VIT_08s0007g06480 – Plastid lipid-associated protein/fibrillin conserved domain-containing protein in Vitis vinifera

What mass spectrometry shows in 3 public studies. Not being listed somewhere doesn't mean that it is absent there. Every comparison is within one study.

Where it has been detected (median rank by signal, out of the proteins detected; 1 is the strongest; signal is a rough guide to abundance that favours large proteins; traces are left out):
- leaf  #190 of 2900 (1 study)
- leaf (Vitis vinifera with Grapevine red blotch virus)  #230 of 3000 (1 study)
- young leaf (Vitis vinifera with Grapevine red blotch virus)  #240 of 2400 (1 study)
- young leaf  #250 of 2400 (1 study)
- berry skin (Vitis vinifera with Vitis labrusca)  #160 of 820 (1 study)
- berry skin (Vitis vinifera with Vitis berlandieri with Vitis riparia)  #280 of 1000 (1 study)
- leaf petiole  #610 of 3900 (1 study)
- berry mesocarp  #370 of 1400 (1 study)
- berry skin  #340 of 1000 (1 study)
- leaf petiole (Vitis vinifera with Grapevine red blotch virus)  #680 of 4000 (1 study)